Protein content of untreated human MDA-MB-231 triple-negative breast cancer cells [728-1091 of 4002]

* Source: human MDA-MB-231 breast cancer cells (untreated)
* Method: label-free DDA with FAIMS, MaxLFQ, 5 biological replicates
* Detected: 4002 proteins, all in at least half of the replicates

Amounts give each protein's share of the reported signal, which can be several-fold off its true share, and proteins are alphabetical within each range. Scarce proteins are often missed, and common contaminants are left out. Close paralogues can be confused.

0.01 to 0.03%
* AARS1 (Alanine--tRNA ligase, cytoplasmic)
* ACIN1 (Apoptotic chromatin condensation inducer in the nucleus)
* ACO2 (Aconitate hydratase, mitochondrial)
* ACOT9 (Acyl-coenzyme A thioesterase 9, mitochondrial)
* ACTL6A (Actin-like protein 6A)
* ADGRE5 (Adhesion G protein-coupled receptor E5)
* ADH5 (Alcohol dehydrogenase class-3)
* ADRM1 (Proteasomal ubiquitin receptor ADRM1)
* ADSS2 (Adenylosuccinate synthetase isozyme 2)
* AGPS (Alkyldihydroxyacetonephosphate synthase, peroxisomal)
* AHNAK2 (Protein AHNAK2)
* AIP (AH receptor-interacting protein)
* AK2 (Adenylate kinase 2, mitochondrial)
* AKR7A2 (Aflatoxin B1 aldehyde reductase member 2)
* ALCAM (CD166 antigen)
* ALDH7A1 (Alpha-aminoadipic semialdehyde dehydrogenase)
* ANXA7 (Annexin A7)
* AP2A1 (AP-2 complex subunit alpha-1)
* AP2B1 (AP-2 complex subunit beta)
* API5 (Apoptosis inhibitor 5)
* APMAP (Adipocyte plasma membrane-associated protein)
* ARHGAP1 (Rho GTPase-activating protein 1)
* ARL3 (ADP-ribosylation factor-like protein 3)
* ARL6IP5 (PRA1 family protein 3)
* ARPC5L (Actin-related protein 2/3 complex subunit 5-like protein)
* ATAD3A (ATPase family AAA domain-containing protein 3A)
* ATP1B3 (Sodium/potassium-transporting ATPase subunit beta-3)
* ATP5F1C (ATP synthase F(1) complex subunit gamma, mitochondrial)
* ATP5F1D (ATP synthase F(1) complex subunit delta, mitochondrial)
* ATP5MG (ATP synthase F(0) complex subunit g, mitochondrial)
* ATP5PB (ATP synthase peripheral stalk subunit b, mitochondrial)
* ATP6V1A (V-type proton ATPase catalytic subunit A)
* ATP6V1E1 (V-type proton ATPase subunit E 1)
* ATXN10 (Ataxin-10)
* B4DLN1 (Mitochondrial dicarboxylate carrier)
* BAG2 (BAG family molecular chaperone regulator 2)
* BCLAF1 (Bcl-2-associated transcription factor 1)
* BLVRA (Biliverdin reductase A)
* BOLA2 (BolA-like protein 2)
* BUB3 (Mitotic checkpoint protein BUB3)
* BZW1 (eIF5-mimic protein 2)
* CAD (Multifunctional protein CAD)
* CAP2 (Adenylyl cyclase-associated protein 2)
* CAPN1 (Calpain-1 catalytic subunit)
* CARS1 (Cysteine--tRNA ligase, cytoplasmic)
* CAT (Catalase)
* CBR3 (Carbonyl reductase [NADPH] 3)
* CBX5 (Chromobox protein homolog 5)
* CCDC6 (Coiled-coil domain-containing protein 6)
* CD2AP (CD2-associated protein)
* CDV3 (Protein CDV3 homolog)
* CELF1 (CUGBP Elav-like family member 1)
* CHMP4B (Charged multivesicular body protein 4b)
* CHORDC1 (Cysteine and histidine-rich domain-containing protein 1)
* CKAP5 (Cytoskeleton-associated protein 5)
* CKS1B (Cyclin-dependent kinases regulatory subunit 1)
* CMAS (N-acylneuraminate cytidylyltransferase)
* CNDP2 (Cytosolic non-specific dipeptidase)
* COPB2 (Coatomer subunit beta')
* COPE (Coatomer subunit epsilon)
* COPS7B (COP9 signalosome complex subunit 7b)
* COX6C (Cytochrome c oxidase subunit 6C)
* CPSF6 (Cleavage and polyadenylation specificity factor subunit 6)
* CSDE1 (Cold shock domain-containing protein E1)
* CSTF1 (Cleavage stimulation factor subunit 1)
* CTNNA1 (Catenin alpha-1)
* CTNND1 (Catenin delta-1)
* CTPS1 (CTP synthase 1)
* CTSB (Cathepsin B)
* CTSZ (Cathepsin Z)
* CYRIB (CYFIP-related Rac1 interactor B)
* CZIB (CXXC motif containing zinc binding protein)
* DCTN1 (Dynactin subunit 1)
* DCTN2 (Dynactin subunit 2)
* DDAH1 (N(G),N(G)-dimethylarginine dimethylaminohydrolase 1)
* DDB1 (DNA damage-binding protein 1)
* DDX17 (Probable ATP-dependent RNA helicase DDX17)
* DDX39A (ATP-dependent RNA helicase DDX39A)
* DECR1 (2,4-dienoyl-CoA reductase [(3E)-enoyl-CoA-producing], mitochondrial)
* DENR (Density-regulated protein)
* DKC1 (H/ACA ribonucleoprotein complex subunit DKC1)
* DLAT (Dihydrolipoyllysine-residue acetyltransferase component of pyruvate dehydrogenase complex, mitochondrial)
* DLD (Dihydrolipoyl dehydrogenase, mitochondrial)
* DLST (Dihydrolipoyllysine-residue succinyltransferase component of 2-oxoglutarate dehydrogenase complex, mitochondrial)
* DNAJA2 (DnaJ homolog subfamily A member 2)
* DNM1L (Dynamin-1-like protein)
* DNMT1 (DNA (cytosine-5)-methyltransferase 1)
* DPP3 (Dipeptidyl peptidase 3)
* DTYMK (Thymidylate kinase)
* DUSP12 (Dual specificity protein phosphatase 12)
* DUT (Deoxyuridine 5'-triphosphate nucleotidohydrolase, mitochondrial)
* DYNC1I2 (Cytoplasmic dynein 1 intermediate chain 2)
* DYNC1LI1 (Cytoplasmic dynein 1 light intermediate chain 1)
* DYNLT1 (Dynein light chain Tctex-type 1)
* EBP (3-beta-hydroxysteroid-Delta(8),Delta(7)-isomerase)
* ECE1 (Endothelin-converting enzyme 1)
* EDIL3 (EGF-like repeat and discoidin I-like domain-containing protein 3)
* EEF1E1 (Eukaryotic translation elongation factor 1 epsilon-1)
* EGFR (Epidermal growth factor receptor)
* EIF1 (Eukaryotic translation initiation factor 1)
* EIF3M (Eukaryotic translation initiation factor 3 subunit M)
* EIF4G2 (Eukaryotic translation initiation factor 4 gamma 2)
* EIF5B (Eukaryotic translation initiation factor 5B)
* ELOB (Elongin-B)
* EMD (Emerin)
* ENPP1 (Ectonucleotide pyrophosphatase/phosphodiesterase family member 1)
* EPHX1 (Epoxide hydrolase 1)
* EPS15L1 (Epidermal growth factor receptor substrate 15-like 1)
* ERP44 (Endoplasmic reticulum resident protein 44)
* ETF1 (Eukaryotic peptide chain release factor subunit 1)
* ETFA (Electron transfer flavoprotein subunit alpha, mitochondrial)
* ETFB (Electron transfer flavoprotein subunit beta)
* FADS2 (Acyl-CoA 6-desaturase)
* FKBP2 (Peptidyl-prolyl cis-trans isomerase FKBP2)
* FLOT2 (Flotillin-2)
* FSCN1 (Fascin)
* FUBP1 (Far upstream element-binding protein 1)
* FUBP3 (Far upstream element-binding protein 3)
* FXR1 (RNA-binding protein FXR1)
* GCN1 (Stalled ribosome sensor GCN1)
* GDI1 (Rab GDP dissociation inhibitor alpha)
* GET3 (ATPase GET3)
* GFPT1 (Glutamine--fructose-6-phosphate aminotransferase [isomerizing] 1)
* GLOD4 (Glyoxalase domain-containing protein 4)
* GMDS (GDP-mannose 4,6 dehydratase)
* GMPS (GMP synthase [glutamine-hydrolyzing])
* GNAS (Guanine nucleotide-binding protein G(s) subunit alpha isoforms short)
* GNPDA1 (Glucosamine-6-phosphate deaminase 1)
* GPD2 (Glycerol-3-phosphate dehydrogenase, mitochondrial)
* GPRC5A (Retinoic acid-induced protein 3)
* GSS (Glutathione synthetase)
* GSTM3 (Glutathione S-transferase Mu 3)
* H2AC6 (Histone H2A type 1-C)
* HADHA (Trifunctional enzyme subunit alpha, mitochondrial)
* HARS1 (Histidine--tRNA ligase, cytoplasmic)
* HDAC2 (Histone deacetylase 2)
* HK1 (Hexokinase-1)
* HM13 (Signal peptide peptidase)
* HMGN1 (Non-histone chromosomal protein HMG-14)
* HNRNPA0 (Heterogeneous nuclear ribonucleoprotein A0)
* HNRNPH2 (Heterogeneous nuclear ribonucleoprotein H2)
* HPCAL1 (Hippocalcin-like protein 1)
* HSD17B10 (3-hydroxyacyl-CoA dehydrogenase type-2)
* HSD17B11 (Estradiol 17-beta-dehydrogenase 11)
* HSD17B4 (Peroxisomal multifunctional enzyme type 2)
* IDH1 (Isocitrate dehydrogenase [NADP] cytoplasmic)
* IDH3A (Isocitrate dehydrogenase [NAD] subunit alpha, mitochondrial)
* IFI16 (Gamma-interferon-inducible protein 16)
* ILK (Scaffold protein ILK)
* IPO4 (Importin-4)
* IQGAP3 (Ras GTPase-activating-like protein IQGAP3)
* ITGB4 (Integrin beta-4)
* KARS1 (Lysine--tRNA ligase)
* KIFBP (KIF-binding protein)
* LARS1 (Leucine--tRNA ligase, cytoplasmic)
* LIMA1 (LIM domain and actin-binding protein 1)
* LMAN2 (Vesicular integral-membrane protein VIP36)
* LMO7 (LIM domain only protein 7)
* LRRC47 (Leucine-rich repeat-containing protein 47)
* LSM2 (U6 snRNA-associated Sm-like protein LSm2)
* LUC7L2 (Putative RNA-binding protein Luc7-like 2)
* MANF (Mesencephalic astrocyte-derived neurotrophic factor)
* MAP4K4 (Mitogen-activated protein kinase kinase kinase kinase 4)
* MBOAT7 (Membrane-bound acylglycerophosphatidylinositol O-acyltransferase MBOAT7)
* MCM3 (DNA replication licensing factor MCM3)
* MCTS1/MCTS2 (Malignant T-cell-amplified sequence 1)
* MLEC (Malectin)
* MMS19 (MMS19 nucleotide excision repair protein homolog)
* MOB1A/MOB1B (MOB kinase activator 1A)
* MTA2 (Metastasis-associated protein MTA2)
* MTCH2 (Mitochondrial carrier homolog 2)
* MTDH (Protein LYRIC)
* MYADM (Myeloid-associated differentiation marker)
* MYDGF (Myeloid-derived growth factor)
* MYL3/MYL1 (Myosin light chain 3)
* MYO6 (Unconventional myosin-VI)
* NAA50 (N-alpha-acetyltransferase 50)
* NCAPG (Condensin complex subunit 3)
* NCAPH (Condensin complex subunit 2)
* NDUFA13 (NADH dehydrogenase [ubiquinone] 1 alpha subcomplex subunit 13)
* NDUFA8 (NADH dehydrogenase [ubiquinone] 1 alpha subcomplex subunit 8)
* NDUFB10 (NADH dehydrogenase [ubiquinone] 1 beta subcomplex subunit 10)
* NHERF1 (Na(+)/H(+) exchange regulatory cofactor NHE-RF1)
* NHERF2 (Na(+)/H(+) exchange regulatory cofactor NHE-RF2)
* NNT (NAD(P) transhydrogenase, mitochondrial)
* NOLC1 (Nucleolar and coiled-body phosphoprotein 1)
* NOP2 (28S rRNA (cytosine(4447)-C(5))-methyltransferase)
* NOP56 (Nucleolar protein 56)
* NPC2 (NPC intracellular cholesterol transporter 2)
* NRBP1 (Nuclear receptor-binding protein)
* NSDHL (Sterol-4-alpha-carboxylate 3-dehydrogenase, decarboxylating)
* NSUN2 (RNA cytosine C(5)-methyltransferase NSUN2)
* NUDCD1 (NudC domain-containing protein 1)
* NUDT5 (ADP-sugar pyrophosphatase)
* NUMA1 (Nuclear mitotic apparatus protein 1)
* NUP133 (Nuclear pore complex protein Nup133)
* NUP93 (Nuclear pore complex protein Nup93)
* NXF1 (Nuclear RNA export factor 1)
* OGFR (Opioid growth factor receptor)
* OXSR1 (Serine/threonine-protein kinase OSR1)
* P4HA2 (Prolyl 4-hydroxylase subunit alpha-2)
* PAFAH1B1 (Platelet-activating factor acetylhydrolase IB subunit beta)
* PAWR (PRKC apoptosis WT1 regulator protein)
* PCNP (PEST proteolytic signal-containing nuclear protein)
* PDCD5 (Programmed cell death protein 5)
* PDCD6 (Programmed cell death protein 6)
* PDLIM7 (PDZ and LIM domain protein 7)
* PEPD (Xaa-Pro dipeptidase)
* PFAS (Phosphoribosylformylglycinamidine synthase)
* PFDN2 (Prefoldin subunit 2)
* PGM2 (Phosphopentomutase)
* PGRMC2 (Membrane-associated progesterone receptor component 2)
* PHPT1 (14 kDa phosphohistidine phosphatase)
* PIN1 (Peptidyl-prolyl cis-trans isomerase NIMA-interacting 1)
* PIN4 (Peptidyl-prolyl cis-trans isomerase NIMA-interacting 4)
* PITPNB (Phosphatidylinositol transfer protein beta isoform)
* PLEKHA5 (Pleckstrin homology domain-containing family A member 5)
* PMPCA (Mitochondrial-processing peptidase subunit alpha)
* PNN (Pinin)
* PPA2 (Inorganic pyrophosphatase 2, mitochondrial)
* PPIL1 (Peptidyl-prolyl cis-trans isomerase-like 1)
* PPM1G (Protein phosphatase 1G)
* PPME1 (Protein phosphatase methylesterase 1)
* PPP2R5D (Serine/threonine-protein phosphatase 2A 56 kDa regulatory subunit delta isoform)
* PPP6C (Serine/threonine-protein phosphatase 6 catalytic subunit)
* PRDX4 (Peroxiredoxin-4)
* PRPF8 (Pre-mRNA-processing-splicing factor 8)
* PRSS23 (Serine protease 23)
* PSAT1 (Phosphoserine aminotransferase)
* PSMC4 (26S proteasome regulatory subunit 6B)
* PSMC6 (26S proteasome regulatory subunit 10B)
* PSMD1 (26S proteasome non-ATPase regulatory subunit 1)
* PSMD10 (26S proteasome non-ATPase regulatory subunit 10)
* PSMD12 (26S proteasome non-ATPase regulatory subunit 12)
* PSMD13 (26S proteasome non-ATPase regulatory subunit 13)
* PSMD14 (26S proteasome non-ATPase regulatory subunit 14)
* PSMD5 (26S proteasome non-ATPase regulatory subunit 5)
* PSMD6 (26S proteasome non-ATPase regulatory subunit 6)
* PSMD8 (26S proteasome non-ATPase regulatory subunit 8)
* PSMD9 (26S proteasome non-ATPase regulatory subunit 9)
* PSME3 (Proteasome activator complex subunit 3)
* PTGES2 (Prostaglandin E synthase 2)
* PTPN1 (Tyrosine-protein phosphatase non-receptor type 1)
* PUF60 (Poly(U)-binding-splicing factor PUF60)
* PXN (Paxillin)
* PYGL (Glycogen phosphorylase, liver form)
* QARS1 (Glutamine--tRNA ligase)
* RAB2A (Ras-related protein Rab-2A)
* RAB5B (Ras-related protein Rab-5B)
* RAB8A (Ras-related protein Rab-8A)
* RAC2 (Ras-related C3 botulinum toxin substrate 2)
* RALA (Ras-related protein Ral-A)
* RALY (RNA-binding protein Raly)
* RANGAP1 (Ran GTPase-activating protein 1)
* RAVER1 (Ribonucleoprotein PTB-binding 1)
* RBM14 (RNA-binding protein 14)
* RBM3 (RNA-binding protein 3)
* RBM39 (RNA-binding protein 39)
* RBM8A (RNA-binding protein 8A)
* RCC1 (Regulator of chromosome condensation)
* RCC2 (Protein RCC2)
* RCN1 (Reticulocalbin-1)
* RDX (Radixin)
* RELA (Transcription factor p65)
* RGS10 (Regulator of G-protein signaling 10)
* RHEB (GTP-binding protein Rheb)
* RHOG (Rho-related GTP-binding protein RhoG)
* RNPEP (Aminopeptidase B)
* RO60 (RNA-binding protein RO60)
* RPA1 (Replication protein A 70 kDa DNA-binding subunit)
* RPAP1 (RNA polymerase II-associated protein 1)
* RPL32 (Large ribosomal subunit protein eL32)
* RPRD1B (Regulation of nuclear pre-mRNA domain-containing protein 1B)
* RPS24 (Small ribosomal subunit protein eS24)
* RPS26/RPS26P11 (Small ribosomal subunit protein eS26)
* RRAS (Ras-related protein R-Ras)
* RRP12 (RRP12-like protein)
* RSL1D1 (Ribosomal L1 domain-containing protein 1)
* RUVBL2 (RuvB-like 2)
* S100A13 (Protein S100-A13)
* S100A6 (Protein S100-A6)
* SAFB (Scaffold attachment factor B1)
* SCAMP3 (Secretory carrier-associated membrane protein 3)
* SCRN1 (Secernin-1)
* SDCBP (Syntenin-1)
* SDHA (Succinate dehydrogenase [ubiquinone] flavoprotein subunit, mitochondrial)
* SDHB (Succinate dehydrogenase [ubiquinone] iron-sulfur subunit, mitochondrial)
* SEC13 (Protein SEC13 homolog)
* SEC22B (Vesicle-trafficking protein SEC22b)
* SEC61B (Protein transport protein Sec61 subunit beta)
* SEPTIN11 (Septin-11)
* SERPINB9 (Serpin B9)
* SF1 (Splicing factor 1)
* SF3A1 (Splicing factor 3A subunit 1)
* SFXN1 (Sideroflexin-1)
* SLC1A5 (Neutral amino acid transporter B(0))
* SLC25A1 (Tricarboxylate transport protein, mitochondrial)
* SLC25A24 (Mitochondrial adenyl nucleotide antiporter SLC25A24)
* SLC7A5 (Large neutral amino acids transporter small subunit 1)
* SLIRP (SRA stem-loop-interacting RNA-binding protein, mitochondrial)
* SNU13 (NHP2-like protein 1)
* SNX3 (Sorting nexin-3)
* SNX6 (Sorting nexin-6)
* SRM (Spermidine synthase)
* SRP54 (Signal recognition particle subunit SRP54)
* SRP68 (Signal recognition particle subunit SRP68)
* SRP9 (Signal recognition particle 9 kDa protein)
* SRSF10 (Serine/arginine-rich splicing factor 10)
* SRSF9 (Serine/arginine-rich splicing factor 9)
* ST13/ST13P4 (Hsc70-interacting protein)
* STAT3 (Signal transducer and activator of transcription)
* STOML2 (Stomatin-like protein 2, mitochondrial)
* SUGT1 (Protein SGT1 homolog)
* SUMO1/SUMO1P1 (Small ubiquitin-related modifier 1)
* SUPT16H (FACT complex subunit SPT16)
* SURF4 (Surfeit locus protein 4)
* TBCB (Tubulin-folding cofactor B)
* TBCD (Tubulin-specific chaperone D)
* TCAF1 (TRPM8 channel-associated factor 1)
* TFAM (Transcription factor A, mitochondrial)
* TFRC (Transferrin receptor protein 1)
* THBS1 (Thrombospondin-1)
* TIAL1 (Nucleolysin TIAR)
* TIMM44 (Mitochondrial import inner membrane translocase subunit TIM44)
* TIMP3 (Metalloproteinase inhibitor 3)
* TM9SF4 (Transmembrane 9 superfamily member 4)
* TMED7 (Transmembrane emp24 domain-containing protein 7)
* TMED9 (Transmembrane emp24 domain-containing protein 9)
* TNPO1 (Transportin-1)
* TOMM34 (Mitochondrial import receptor subunit TOM34)
* TOP1 (DNA topoisomerase 1)
* TOP2A (DNA topoisomerase 2-alpha)
* TRIM25 (E3 ubiquitin/ISG15 ligase TRIM25)
* TRIP10 (Cdc42-interacting protein 4)
* TSN (Translin)
* TUBA4A (Tubulin alpha-4A chain)
* TUBGCP3 (Gamma-tubulin complex component 3)
* TWF1 (Twinfilin-1)
* TWF2 (Twinfilin-2)
* TYMS (Thymidylate synthase)
* U2AF2 (Splicing factor U2AF 65 kDa subunit)
* UAP1 (UDP-N-acetylhexosamine pyrophosphorylase)
* UBA6 (Ubiquitin-like modifier-activating enzyme 6)
* UBE2L6 (Ubiquitin/ISG15-conjugating enzyme E2 L6)
* UBLCP1 (Ubiquitin-like domain-containing CTD phosphatase 1)
* UCHL3 (Ubiquitin carboxyl-terminal hydrolase isozyme L3)
* UFM1 (Ubiquitin-fold modifier 1)
* UGP2 (UTP--glucose-1-phosphate uridylyltransferase)
* UMPS (Uridine 5'-monophosphate synthase)
* UNC13D (Protein unc-13 homolog D)
* UPF1 (Regulator of nonsense transcripts 1)
* UQCRFS1/UQCRFS1P1 (Cytochrome b-c1 complex subunit Rieske, mitochondrial)
* UROD (Uroporphyrinogen decarboxylase)
* VAMP3/VAMP2 (Vesicle-associated membrane protein 3)
* VASP (Vasodilator-stimulated phosphoprotein)
* VAT1 (Synaptic vesicle membrane protein VAT-1 homolog)
* VBP1 (Prefoldin subunit 3)
* VDAC3 (Non-selective voltage-gated ion channel VDAC3)
* VPS29 (Vacuolar protein sorting-associated protein 29)
* VPS35 (Vacuolar protein sorting-associated protein 35)
* XRN2 (5'-3' exoribonuclease 2)
* YBX3 (Y-box-binding protein 3)
* ZNF185 (Zinc finger protein 185 with LIM domain)
* ZYX (Zyxin)